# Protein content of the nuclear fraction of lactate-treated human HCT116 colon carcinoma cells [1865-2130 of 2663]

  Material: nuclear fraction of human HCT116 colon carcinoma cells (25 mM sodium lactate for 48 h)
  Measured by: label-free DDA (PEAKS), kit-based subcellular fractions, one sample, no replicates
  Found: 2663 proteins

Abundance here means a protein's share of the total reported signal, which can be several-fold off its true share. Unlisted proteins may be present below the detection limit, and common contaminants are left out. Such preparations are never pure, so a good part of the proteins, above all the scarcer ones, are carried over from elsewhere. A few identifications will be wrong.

| gene | protein id | description | abundance (ppm) | annotated in |
| --- | --- | --- | --- | --- |
| MICU2 | Q8IYU8 | Calcium uptake protein 2, mitochondrial | 8.6 | mitochondrion |
| LRRC47 | Q8N1G4 | Leucine-rich repeat-containing protein 47 | 8.6 |  |
| BZW1 | Q7L1Q6 | eIF5-mimic protein 2 | 8.5 |  |
| C11orf98 | E9PRG8 | Uncharacterized protein C11orf98 | 8.5 |  |
| KLF16 | Q9BXK1 | Krueppel-like factor 16 | 8.5 | nucleus |
| CLU | P10909 | Clusterin | 8.5 | secreted and cytoplasm |
| CDK1 | P06493 | Cyclin-dependent kinase 1 | 8.5 | nucleus and cytoplasm |
| PEX14 | O75381 | Peroxisomal membrane protein PEX14 | 8.5 | peroxisome |
| APTX | Q7Z2E3 | Aprataxin | 8.5 | nucleus and nucleoplasm |
| POLRMT | O00411 | DNA-directed RNA polymerase, mitochondrial | 8.5 | mitochondrion |
| SMC6 | Q96SB8 | Structural maintenance of chromosomes protein 6 | 8.4 | nucleus and chromosome |
| PSMD12 | O00232 | 26S proteasome non-ATPase regulatory subunit 12 | 8.4 |  |
| HSP90B2P | Q58FF3 | Putative endoplasmin-like protein | 8.4 |  |
| ARMCX3 | Q9UH62 | Armadillo repeat-containing X-linked protein 3 | 8.4 | mitochondrion and cytoplasm |
| IDH3B | O43837 | Isocitrate dehydrogenase [NAD] subunit beta, mitochondrial | 8.4 | mitochondrion |
| ZBTB40 | Q9NUA8 | Zinc finger and BTB domain-containing protein 40 | 8.4 | nucleus |
| RAB11B | Q15907 | Ras-related protein Rab-11B | 8.4 | recycling endosome membrane and cytoplasmic vesicle |
| RAB11A | P62491 | Ras-related protein Rab-11A | 8.4 | cell membrane and endosome membrane |
| AP3M1 | Q9Y2T2 | AP-3 complex subunit mu-1 | 8.3 | Golgi and cytoplasmic vesicle membrane |
| FOXK1 | P85037 | Forkhead box protein K1 | 8.3 | nucleus and cytoplasm |
| SNTB2 | Q13425 | Beta-2-syntrophin | 8.3 | membrane and cytoplasmic vesicle |
| ESS2 | Q96DF8 | Splicing factor ESS-2 homolog | 8.3 | nucleus |
| DYNC2H1 | Q8NCM8 | Cytoplasmic dynein 2 heavy chain 1 | 8.3 | cytoplasm and cytoskeleton |
| STEEP1 | Q9H5V9 | STING ER exit protein | 8.3 | cytoplasm and endoplasmic reticulum |
| MTRES1 | Q9P0P8 | Mitochondrial transcription rescue factor 1 | 8.2 | mitochondrion |
| USF2 | Q15853 | Upstream stimulatory factor 2 | 8.2 | nucleus |
| DNAJC19 | Q96DA6 | Mitochondrial import inner membrane translocase subunit TIM14 | 8.2 | mitochondrion |
| ERCC2 | P18074 | General transcription and DNA repair factor IIH helicase subunit XPD | 8.2 | nucleus and cytoplasm |
| SIRT6 | Q8N6T7 | NAD-dependent protein deacylase sirtuin-6 | 8.2 | nucleus and chromosome |
| SEC11C | Q9BY50 | Signal peptidase complex catalytic subunit SEC11C | 8.2 | endoplasmic reticulum |
| ZC3H15 | Q8WU90 | Zinc finger CCCH domain-containing protein 15 | 8.2 | cytoplasm and nucleus |
| TSPO | P30536 | Translocator protein | 8.2 | mitochondrion |
| CDC16 | Q13042 | Cell division cycle protein 16 homolog | 8.2 | cytoplasm and cytoskeleton |
| VRK3 | Q8IV63 | Serine/threonine-protein kinase VRK3 | 8.1 | nucleus and cytoplasm |
| AGRN | O00468 | Agrin | 8.1 | secreted and extracellular space |
| MRM2 | Q9UI43 | rRNA methyltransferase 2, mitochondrial | 8 | mitochondrion |
| ZNF644 | Q9H582 | Zinc finger protein 644 | 8 | nucleus |
| LEO1 | Q8WVC0 | RNA polymerase-associated protein LEO1 | 8 | nucleus |
| ELOB | Q15370 | Elongin-B | 8 | nucleus |
| GTF2F2 | P13984 | General transcription factor IIF subunit 2 | 8 | nucleus |
| MRPS11 | P82912 | Small ribosomal subunit protein uS11m | 7.9 | mitochondrion |
| CHAF1B | Q13112 | Chromatin assembly factor 1 subunit B | 7.9 | nucleus and cytoplasm |
| TRIM4 | Q9C037 | E3 ubiquitin-protein ligase TRIM4 | 7.9 | cytoplasm |
| PHF12 | Q96QT6 | PHD finger protein 12 | 7.8 | nucleus |
| CYB5R1 | Q9UHQ9 | NADH-cytochrome b5 reductase 1 | 7.8 | membrane |
| DAXX | Q9UER7 | Death domain-associated protein 6 | 7.8 | cytoplasm and nucleus |
| SYNE2 | Q8WXH0 | Nesprin-2 | 7.8 | nucleus and sarcoplasmic reticulum membrane |
| ESRRA | P11474 | Steroid hormone receptor ERR1 | 7.7 | nucleus and cytoplasm |
| KIN | O60870 | DNA/RNA-binding protein KIN17 | 7.7 | nucleus and cytoplasm |
| KIF5B | P33176 | Kinesin-1 heavy chain | 7.7 | cytoplasm and cytoskeleton |
| AIMP2 | Q13155 | Aminoacyl tRNA synthase complex-interacting multifunctional protein 2 | 7.7 | cytoplasm and cytosol |
| TAF10 | Q12962 | Transcription initiation factor TFIID subunit 10 | 7.6 | nucleus |
| DHX33 | Q9H6R0 | ATP-dependent RNA helicase DHX33 | 7.6 | nucleus and nucleolus |
| QARS1 | P47897 | Glutamine--tRNA ligase | 7.6 | cytoplasm and cytosol |
| EIF4G2 | P78344 | Eukaryotic translation initiation factor 4 gamma 2 | 7.6 |  |
| ADD3 | Q9UEY8 | Gamma-adducin | 7.6 | cytoplasm and cytoskeleton |
| PPIL4 | Q8WUA2 | Peptidyl-prolyl cis-trans isomerase-like 4 | 7.6 | nucleus |
| MRPL44 | Q9H9J2 | Large ribosomal subunit protein mL44 | 7.6 | mitochondrion |
| RNPC3 | Q96LT9 | RNA-binding region-containing protein 3 | 7.6 | nucleus |
| CTBP2 | P56545 | C-terminal-binding protein 2 | 7.6 | nucleus and synapse |
| SLC27A1 | Q6PCB7 | Long-chain fatty acid transport protein 1 | 7.5 | cell membrane and endomembrane system |
| TAMM41 | Q96BW9 | Phosphatidate cytidylyltransferase, mitochondrial | 7.5 | mitochondrion |
| EPS8 | Q12929 | Epidermal growth factor receptor kinase substrate 8 | 7.5 | cytoplasm and cell cortex |
| NAP1L4 | Q99733 | Nucleosome assembly protein 1-like 4 | 7.4 | nucleus and cytoplasm |
| WASF2 | Q9Y6W5 | Actin-binding protein WASF2 | 7.4 | cytoplasm and cytoskeleton |
| DMD | P11532 | Dystrophin | 7.4 | cell membrane and sarcolemma |
| PIK3C2A | O00443 | Phosphatidylinositol 4-phosphate 3-kinase C2 domain-containing subunit alpha | 7.4 | cell membrane and cytoplasmic vesicle |
| GTF2E1 | P29083 | General transcription factor IIE subunit 1 | 7.4 | nucleus |
| C8orf33 | Q9H7E9 | UPF0488 protein C8orf33 | 7.4 |  |
| GTPBP10 | A4D1E9 | GTP-binding protein 10 | 7.4 | nucleus and nucleolus |
| ORC2 | Q13416 | Origin recognition complex subunit 2 | 7.3 | nucleus |
| MED27 | Q6P2C8 | Mediator of RNA polymerase II transcription subunit 27 | 7.3 | nucleus |
| SYNE4 | Q8N205 | Nesprin-4 | 7.3 | nucleus |
| UGGT1 | Q9NYU2 | UDP-glucose:glycoprotein glucosyltransferase 1 | 7.3 | endoplasmic reticulum |
| RSU1 | Q15404 | Ras suppressor protein 1 | 7.3 |  |
| MRPL53 | Q96EL3 | Large ribosomal subunit protein mL53 | 7.3 | mitochondrion |
| RCN2 | Q14257 | Reticulocalbin-2 | 7.2 | endoplasmic reticulum |
| PIN4 | Q9Y237 | Peptidyl-prolyl cis-trans isomerase NIMA-interacting 4 | 7.2 | nucleus and nucleolus |
| ZNF292 | O60281 | Zinc finger protein 292 | 7.2 | nucleus |
| ATP5MJ | P56378 | ATP synthase F(0) complex subunit j, mitochondrial | 7.2 | mitochondrion |
| ZC3H4 | Q9UPT8 | Zinc finger CCCH domain-containing protein 4 | 7.1 | chromosome |
| MAFK | O60675 | Transcription factor MafK | 7.1 | nucleus |
| ABCD1 | P33897 | ATP-binding cassette sub-family D member 1 | 7.1 | peroxisome and mitochondrion |
| USP48 | Q86UV5 | Ubiquitin carboxyl-terminal hydrolase 48 | 7.1 | cytoplasm and nucleus |
| LMAN1 | P49257 | Protein ERGIC-53 | 7.1 | endoplasmic reticulum and Golgi |
| PDLIM7 | Q9NR12 | PDZ and LIM domain protein 7 | 7.1 | cytoplasm and cytoskeleton |
| MRFAP1 | Q9Y605 | MORF4 family-associated protein 1 | 7.1 | nucleus and cytoplasm |
| EMC4 | Q5J8M3 | ER membrane protein complex subunit 4 | 7 | endoplasmic reticulum |
| ADNP2 | Q6IQ32 | Activity-dependent neuroprotector homeobox protein 2 | 7 | nucleus |
| ZNF280D | Q6N043 | Zinc finger protein 280D | 7 | nucleus |
| CBX2 | Q14781 | Chromobox protein homolog 2 | 7 | nucleus and chromosome |
| HLA-B | P01889 | HLA class I histocompatibility antigen, B alpha chain | 7 | cell membrane and endoplasmic reticulum |
| SMARCA2 | P51531 | SWI/SNF-related matrix-associated actin-dependent regulator of chromatin subfamily A member 2 | 7 | nucleus |
| DNAJC1 | Q96KC8 | DnaJ homolog subfamily C member 1 | 7 | endoplasmic reticulum and nucleus |
| DHRS7B | Q6IAN0 | Dehydrogenase/reductase SDR family member 7B | 6.9 | endoplasmic reticulum |
| IDE | P14735 | Insulin-degrading enzyme | 6.9 | cytoplasm and cytosol |
| EIF4H | Q15056 | Eukaryotic translation initiation factor 4H | 6.9 | cytoplasm and perinuclear region |
| RXRB | P28702 | Retinoic acid receptor RXR-beta | 6.9 | nucleus and cytoplasm |
| MED6 | O75586 | Mediator of RNA polymerase II transcription subunit 6 | 6.9 | nucleus |
| B3GAT3 | O94766 | Galactosylgalactosylxylosylprotein 3-beta-glucuronosyltransferase 3 | 6.9 | Golgi |
| ABCC2 | Q92887 | ATP-binding cassette sub-family C member 2 | 6.8 | apical cell membrane |
| KLHL7 | Q8IXQ5 | Kelch-like protein 7 | 6.8 | nucleus and cytoplasm |
| RSBN1 | Q5VWQ0 | Lysine-specific demethylase 9 | 6.8 | nucleus |
| FBXO2 | Q9UK22 | F-box only protein 2 | 6.8 | cytoplasm and microsome membrane |
| MRPL46 | Q9H2W6 | Large ribosomal subunit protein mL46 | 6.7 | mitochondrion |
| HELLS | Q9NRZ9 | Lymphoid-specific helicase | 6.7 | nucleus |
| COX7A2L | O14548 | Cytochrome c oxidase subunit 7A2-like, mitochondrial | 6.7 | mitochondrion |
| CTBP1 | Q13363 | C-terminal-binding protein 1 | 6.7 | cytoplasm and nucleus |
| UCHL5 | Q9Y5K5 | Ubiquitin carboxyl-terminal hydrolase isozyme L5 | 6.7 | cytoplasm and nucleus |
| TUBA1A | Q71U36 | Tubulin alpha-1A chain | 6.7 | cytoplasm and cytoskeleton |
| RBM27 | Q9P2N5 | RNA-binding protein 27 | 6.7 | cytoplasm and nucleus |
| ATP6V1G1 | O75348 | V-type proton ATPase subunit G 1 | 6.6 | apical cell membrane |
| AURKB | Q96GD4 | Aurora kinase B | 6.6 | nucleus and chromosome |
| USP46 | P62068 | Ubiquitin carboxyl-terminal hydrolase 46 | 6.6 | cytoplasm |
| IPO7 | O95373 | Importin-7 | 6.6 | cytoplasm and nucleus |
| AP1G1 | O43747 | AP-1 complex subunit gamma-1 | 6.6 | Golgi and cytoplasmic vesicle |
| EIF1 | P41567 | Eukaryotic translation initiation factor 1 | 6.6 | cytoplasm |
| WFS1 | O76024 | Wolframin | 6.6 | endoplasmic reticulum and cytoplasmic vesicle |
| GADD45GIP1 | Q8TAE8 | Large ribosomal subunit protein mL64 | 6.5 | mitochondrion and nucleus |
| HARS2 | P49590 | Histidine--tRNA ligase, mitochondrial | 6.5 | mitochondrion |
| FBXO38 | Q6PIJ6 | F-box only protein 38 | 6.5 | cytoplasm and cytosol |
| CSDE1 | O75534 | Cold shock domain-containing protein E1 | 6.5 | cytoplasm and stress granule |
| HARS1 | P12081 | Histidine--tRNA ligase, cytoplasmic | 6.5 | cytoplasm |
| LRRC8A | Q8IWT6 | Volume-regulated anion channel subunit LRRC8A | 6.5 | cell membrane and lysosome |
| CAV2 | P51636 | Caveolin-2 | 6.5 | nucleus and cytoplasm |
| FOXC1 | Q12948 | Forkhead box protein C1 | 6.4 | nucleus |
| SAP130 | Q9H0E3 | Histone deacetylase complex subunit SAP130 | 6.4 | nucleus |
| MTARC2 | Q969Z3 | Mitochondrial amidoxime reducing component 2 | 6.4 | mitochondrion and peroxisome |
| MTARC1 | Q5VT66 | Mitochondrial amidoxime-reducing component 1 | 6.4 | mitochondrion and membrane |
| CCDC71L | Q8N9Z2 | Coiled-coil domain-containing protein 71L | 6.4 |  |
| TMX2 | Q9Y320 | Thioredoxin-related transmembrane protein 2 | 6.3 | endoplasmic reticulum and mitochondrion |
| ZCCHC17 | Q9NP64 | Zinc finger CCHC domain-containing protein 17 | 6.3 | nucleus and nucleolus |
| ARB2A | Q8WUF8 | Cotranscriptional regulator ARB2A | 6.2 | nucleus and cytoplasm |
| RAB5B | P61020 | Ras-related protein Rab-5B | 6.2 | cell membrane and early endosome membrane |
| NELFE | P18615 | Negative elongation factor E | 6.2 | nucleus and chromosome |
| OAS3 | Q9Y6K5 | 2'-5'-oligoadenylate synthase 3 | 6.2 | cytoplasm and nucleus |
| CLK1 | P49759 | Dual specificity protein kinase CLK1 | 6.2 | nucleus |
| AAR2 | Q9Y312 | Protein AAR2 homolog | 6.2 |  |
| PACSIN3 | Q9UKS6 | Protein kinase C and casein kinase substrate in neurons protein 3 | 6.2 | cytoplasm and cell membrane |
| ACTR1A | P61163 | Alpha-centractin | 6.1 | cytoplasm and cytoskeleton |
| ARID4A | P29374 | AT-rich interactive domain-containing protein 4A | 6.1 | nucleus |
| SRPK2 | P78362 | SRSF protein kinase 2 | 6.1 | cytoplasm and nucleus |
| RNF40 | O75150 | E3 ubiquitin-protein ligase BRE1B | 6.1 | nucleus |
| WDR76 | Q9H967 | WD repeat-containing protein 76 | 6.1 |  |
| LAD1 | O00515 | Ladinin-1 | 6.1 | secreted and extracellular space |
| UQCRFS1P1 | P0C7P4 | Putative cytochrome b-c1 complex subunit Rieske-like protein 1 | 6.1 | membrane |
| BCL7A | Q4VC05 | B-cell CLL/lymphoma 7 protein family member A | 6.1 |  |
| NXT2 | Q9NPJ8 | NTF2-related export protein 2 | 6 | nucleus and cytoplasm |
| HDHD5 | Q9BXW7 | Haloacid dehalogenase-like hydrolase domain-containing 5 | 6 |  |
| ABI1 | Q8IZP0 | Abl interactor 1 | 6 | cytoplasm and nucleus |
| CINP | Q9BW66 | Cyclin-dependent kinase 2-interacting protein | 6 | nucleus |
| DNAJC16 | Q9Y2G8 | DnaJ homolog subfamily C member 16 | 6 | endoplasmic reticulum |
| MEF2C | Q06413 | Myocyte-specific enhancer factor 2C | 6 | nucleus and cytoplasm |
| RNMT | O43148 | mRNA cap guanine-N(7) methyltransferase | 6 | nucleus |
| DHODH | Q02127 | Dihydroorotate dehydrogenase (quinone), mitochondrial | 6 | mitochondrion |
| DUSP11 | O75319 | RNA/RNP complex-1-interacting phosphatase | 6 | nucleus |
| XPO1 | O14980 | Exportin-1 | 6 | cytoplasm and nucleus |
| COMTD1 | Q86VU5 | Catechol O-methyltransferase domain-containing protein 1 | 6 | membrane |
| GDPD1 | Q8N9F7 | Lysophospholipase D GDPD1 | 5.9 | cytoplasm and membrane |
| PDK3 | Q15120 | [Pyruvate dehydrogenase (acetyl-transferring)] kinase isozyme 3, mitochondrial | 5.9 | mitochondrion |
| PNKD | Q8N490 | Probable thioesterase PNKD | 5.9 | cell membrane and mitochondrion |
| ASCC3 | Q8N3C0 | Activating signal cointegrator 1 complex subunit 3 | 5.9 | nucleus and cytoplasm |
| NEMP1 | O14524 | Nuclear envelope integral membrane protein 1 | 5.9 | nucleus |
| SURF4 | O15260 | Surfeit locus protein 4 | 5.9 | endoplasmic reticulum and Golgi |
| ADARB1 | P78563 | Double-stranded RNA-specific editase 1 | 5.9 | nucleus and nucleolus |
| SPTBN2 | O15020 | Spectrin beta chain, non-erythrocytic 2 | 5.8 | cytoplasm and cytoskeleton |
| ITPR2 | Q14571 | Inositol 1,4,5-trisphosphate-gated calcium channel ITPR2 | 5.8 | endoplasmic reticulum and cytoplasmic vesicle |
| NFATC1 | O95644 | Nuclear factor of activated T-cells, cytoplasmic 1 | 5.8 | cytoplasm and nucleus |
| GOT2 | P00505 | Aspartate aminotransferase, mitochondrial | 5.8 | mitochondrion and cell membrane |
| PGRMC2 | O15173 | Membrane-associated progesterone receptor component 2 | 5.8 | membrane and nucleus |
| TSPYL1 | Q9H0U9 | Testis-specific Y-encoded-like protein 1 | 5.8 | nucleus and nucleolus |
| CLK4 | Q9HAZ1 | Dual specificity protein kinase CLK4 | 5.8 | nucleus |
| CYP51A1 | Q16850 | Lanosterol 14-alpha demethylase | 5.8 | endoplasmic reticulum and microsome membrane |
| NTPCR | Q9BSD7 | Cancer-related nucleoside-triphosphatase | 5.8 |  |
| LZTS2 | Q9BRK4 | Leucine zipper putative tumor suppressor 2 | 5.8 | cytoplasm and cytoskeleton |
| PMPCA | Q10713 | Mitochondrial-processing peptidase subunit alpha | 5.7 | mitochondrion |
| ACTR5 | Q9H9F9 | Actin-related protein 5 | 5.7 | nucleus and cytoplasm |
| PPP1R18 | Q6NYC8 | Phostensin | 5.7 | cytoplasm and cytoskeleton |
| CAPG | P40121 | Macrophage-capping protein | 5.7 | nucleus and cytoplasm |
| BANP | Q8N9N5 | Protein BANP | 5.7 | nucleus and cytoplasm |
| EEFSEC | P57772 | Selenocysteine-specific elongation factor | 5.7 | cytoplasm and nucleus |
| UBE2I | P63279 | SUMO-conjugating enzyme UBC9 | 5.6 | nucleus and cytoplasm |
| POP7 | O75817 | Ribonuclease P protein subunit p20 | 5.6 | nucleus and nucleolus |
| MRPS17 | Q9Y2R5 | Small ribosomal subunit protein uS17m | 5.5 | mitochondrion |
| EIF3F | O00303 | Eukaryotic translation initiation factor 3 subunit F | 5.5 | cytoplasm |
| CCNT1 | O60563 | Cyclin-T1 | 5.5 | nucleus |
| CHCHD6 | Q9BRQ6 | MICOS complex subunit MIC25 | 5.5 | mitochondrion |
| SUPT20H | Q8NEM7 | Transcription factor SPT20 homolog | 5.5 | nucleus |
| MRPS30 | Q9NP92 | Large ribosomal subunit protein mL65 | 5.4 | mitochondrion |
| OGDH | Q02218 | 2-oxoglutarate dehydrogenase complex component E1 | 5.4 | mitochondrion and nucleus |
| CHRAC1 | Q9NRG0 | Chromatin accessibility complex protein 1 | 5.3 | nucleus |
| FNBP4 | Q8N3X1 | Formin-binding protein 4 | 5.3 |  |
| FOXRED1 | Q96CU9 | FAD-dependent oxidoreductase domain-containing protein 1 | 5.3 | mitochondrion |
| PTGES | O14684 | Prostaglandin E synthase | 5.3 | membrane and cytoplasm |
| ARID4B | Q4LE39 | AT-rich interactive domain-containing protein 4B | 5.3 | nucleus and cytoplasm |
| TARS2 | Q9BW92 | Threonine--tRNA ligase, mitochondrial | 5.3 | mitochondrion |
| PDIA2 | Q13087 | Protein disulfide-isomerase A2 | 5.3 | endoplasmic reticulum |
| TBC1D10B | Q4KMP7 | TBC1 domain family member 10B | 5.3 | cytoplasm and cell membrane |
| RBX1 | P62877 | E3 ubiquitin-protein ligase RBX1 | 5.3 | cytoplasm and nucleus |
| PSMB5 | P28074 | Proteasome subunit beta type-5 | 5.3 | cytoplasm and nucleus |
| KDM5A | P29375 | Lysine-specific demethylase 5A | 5.3 | nucleus and nucleolus |
| TM9SF4 | Q92544 | Transmembrane 9 superfamily member 4 | 5.3 | membrane and Golgi |
| TAF12 | Q16514 | Transcription initiation factor TFIID subunit 12 | 5.2 | nucleus |
| RHOT1 | Q8IXI2 | Mitochondrial Rho GTPase 1 | 5.2 | mitochondrion |
| AIRIM | Q9NX04 | AFG2-interacting ribosome maturation factor | 5.2 | nucleus and cytoplasm |
| MRPS31 | Q92665 | Small ribosomal subunit protein mS31 | 5.2 | mitochondrion |
| MED25 | Q71SY5 | Mediator of RNA polymerase II transcription subunit 25 | 5.2 | nucleus |
| PIAS2 | O75928 | E3 SUMO-protein ligase PIAS2 | 5.2 | nucleus and pml body |
| TRIM32 | Q13049 | E3 ubiquitin-protein ligase TRIM32 | 5.2 | cytoplasm and mitochondrion |
| MSMO1 | Q15800 | Methylsterol monooxygenase 1 | 5.1 | endoplasmic reticulum |
| CCDC71 | Q8IV32 | Coiled-coil domain-containing protein 71 | 5.1 |  |
| INTS12 | Q96CB8 | Integrator complex subunit 12 | 5.1 | nucleus |
| MRPL58 | Q14197 | Large ribosomal subunit protein mL62 | 5.1 | mitochondrion |
| NSUN2 | Q08J23 | RNA cytosine C(5)-methyltransferase NSUN2 | 5.1 | nucleus and nucleolus |
| TFDP1 | Q14186 | Transcription factor Dp-1 | 5.1 | nucleus and cytoplasm |
| ITM2C | Q9NQX7 | Integral membrane protein 2C | 5.1 | lysosome and cell membrane |
| MMTAG2 | Q9BU76 | Multiple myeloma tumor-associated protein 2 | 5.1 |  |
| DTD1 | Q8TEA8 | D-aminoacyl-tRNA deacylase 1 | 5 | nucleus and cytoplasm |
| TASOR2 | Q5VWN6 | Protein TASOR 2 | 5 |  |
| MRPL4 | Q9BYD3 | Large ribosomal subunit protein uL4m | 5 | mitochondrion |
| PYM1 | Q9BRP8 | Partner of Y14 and mago | 5 | cytoplasm and nucleus |
| GTPBP6 | O43824 | Putative GTP-binding protein 6 | 5 |  |
| RHOG | P84095 | Rho-related GTP-binding protein RhoG | 5 | cell membrane |
| SIN3B | O75182 | Paired amphipathic helix protein Sin3b | 5 | nucleus |
| MRPS18B | Q9Y676 | Small ribosomal subunit protein mS40 | 5 | mitochondrion |
| ING1 | Q9UK53 | Inhibitor of growth protein 1 | 5 | nucleus |
| TAOK2 | Q9UL54 | Serine/threonine-protein kinase TAO2 | 5 | cytoplasmic vesicle membrane and cytoplasm |
| SUPT4H1 | P63272 | Transcription elongation factor SPT4 | 4.9 | nucleus |
| TBRG4 | Q969Z0 | FAST kinase domain-containing protein 4 | 4.9 | mitochondrion |
| HIRA | P54198 | Protein HIRA | 4.9 | nucleus and pml body |
| WDR89 | Q96FK6 | WD repeat-containing protein 89 | 4.9 |  |
| EMC8 | O43402 | ER membrane protein complex subunit 8 | 4.8 | endoplasmic reticulum |
| PWWP2A | Q96N64 | PWWP domain-containing protein 2A | 4.8 | nucleus |
| ZNF629 | Q9UEG4 | Zinc finger protein 629 | 4.8 | nucleus |
| KDM3B | Q7LBC6 | Lysine-specific demethylase 3B | 4.8 | nucleus |
| NSMCE3 | Q96MG7 | Non-structural maintenance of chromosomes element 3 homolog | 4.8 | cytoplasm and nucleus |
| FOXP4 | Q8IVH2 | Forkhead box protein P4 | 4.8 | nucleus |
| ERG28 | Q9UKR5 | Ergosterol biosynthetic protein 28 homolog | 4.8 | endoplasmic reticulum |
| STX5 | Q13190 | Syntaxin-5 | 4.8 | endoplasmic reticulum and Golgi |
| NEPRO | Q6NW34 | Nucleolus and neural progenitor protein | 4.8 | nucleus and nucleolus |
| MRPS2 | Q9Y399 | Small ribosomal subunit protein uS2m | 4.8 | mitochondrion |
| SEC23A | Q15436 | Protein transport protein Sec23A | 4.8 | cytoplasmic vesicle and copii-coated vesicle membrane |
| COPE | O14579 | Coatomer subunit epsilon | 4.7 | cytoplasm and Golgi |
| SURF1 | Q15526 | Surfeit locus protein 1 | 4.7 | mitochondrion |
| PRNP | P04156 | Major prion protein | 4.7 | cell membrane and Golgi |
| ELAC2 | Q9BQ52 | Zinc phosphodiesterase ELAC protein 2 | 4.7 | mitochondrion and nucleus |
| TADA2B | Q86TJ2 | Transcriptional adapter 2-beta | 4.7 | nucleus |
| KIF23 | Q02241 | Kinesin-like protein KIF23 | 4.6 | nucleus and cytoplasm |
| CDC42BPB | Q9Y5S2 | Serine/threonine-protein kinase MRCK beta | 4.6 | cytoplasm and cell membrane |
| ARPC5L | Q9BPX5 | Actin-related protein 2/3 complex subunit 5-like protein | 4.6 | cytoplasm and cytoskeleton |
| ARHGAP18 | Q8N392 | Rho GTPase-activating protein 18 | 4.6 | cytoplasm |
| ASH2L | Q9UBL3 | Set1/Ash2 histone methyltransferase complex subunit ASH2 | 4.6 | nucleus |
| COPB1 | P53618 | Coatomer subunit beta | 4.6 | cytoplasm and Golgi |
| NEDD8 | Q15843 | Ubiquitin-like protein NEDD8 | 4.6 | nucleus |
| RBMS2 | Q15434 | RNA-binding motif, single-stranded-interacting protein 2 | 4.6 | nucleus |
| WDR26 | Q9H7D7 | WD repeat-containing protein 26 | 4.6 | cytoplasm and nucleus |
| TSR1 | Q2NL82 | Pre-rRNA-processing protein TSR1 homolog | 4.6 | nucleus and nucleolus |
| KAT6A | Q92794 | Histone acetyltransferase KAT6A | 4.6 | nucleus and nucleolus |
| POLR1H | Q9P1U0 | DNA-directed RNA polymerase I subunit RPA12 | 4.6 | nucleus and nucleolus |
| SUCLG1 | P53597 | Succinate--CoA ligase [ADP/GDP-forming] subunit alpha, mitochondrial | 4.6 | mitochondrion |
| ABCF2 | Q9UG63 | ATP-binding cassette sub-family F member 2 | 4.6 |  |
| VASP | P50552 | Vasodilator-stimulated phosphoprotein | 4.5 | cytoplasm and cytoskeleton |
| CUL4B | Q13620 | Cullin-4B | 4.5 | cytoplasm and nucleus |
| ABCB10 | Q9NRK6 | ATP-binding cassette sub-family B member 10, mitochondrial | 4.5 | mitochondrion |
| ZNF462 | Q96JM2 | Zinc finger protein 462 | 4.5 | nucleus |
| PDCD2L | Q9BRP1 | Programmed cell death protein 2-like | 4.5 |  |